TG 20:5_30:0

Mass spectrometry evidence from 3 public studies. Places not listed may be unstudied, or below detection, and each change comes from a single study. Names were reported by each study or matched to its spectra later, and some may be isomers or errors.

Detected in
* blood plasma (Homo sapiens) | 2 studies
* liver (Mus musculus) | 1 study

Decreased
* chronic 10% CCl4 vs olive oil control [liver of adult male mice]: 1.9-fold (n=6)